**SKI-interacting protein SKIP SNW domain-containing protein (CHLRE_01g051100v5), Chlamydomonas reinhardtii**

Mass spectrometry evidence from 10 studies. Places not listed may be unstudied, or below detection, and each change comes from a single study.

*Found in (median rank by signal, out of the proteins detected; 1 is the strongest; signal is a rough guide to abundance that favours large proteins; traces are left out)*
- cultured cells [no. 1900 of 3600 (8 studies, middle half 1600 to 2100)]

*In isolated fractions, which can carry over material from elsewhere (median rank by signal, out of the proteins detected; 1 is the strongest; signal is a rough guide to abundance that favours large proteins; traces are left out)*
- cultured cells, nucleus [no. 40 of 460 (1 study)]

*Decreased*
- Chlamydomonas reinhardtii cells | stt7 knockout vs wild type | 1.6x (n=4)

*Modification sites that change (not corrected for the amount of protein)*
- S217 phosphorylation (CHLRE_01g051100v5): Chlamydomonas reinhardtii cells grown photoautotrophically in TP medium (strains CC-124, CC-125 and CC-4375 IFT46::YFP) | high light for 24 h vs normal light | 1.7x higher (n=12)
- S217 phosphorylation (CHLRE_01g051100v5): Chlamydomonas reinhardtii cells | PetD ΔN vs wild type | 1.5x higher (n=4)
- S225 phosphorylation (CHLRE_01g051100v5): Chlamydomonas reinhardtii cells grown photoautotrophically in TP medium (strains CC-124, CC-125 and CC-4375 IFT46::YFP) | high light for 24 h vs normal light | 1.7x higher (n=12)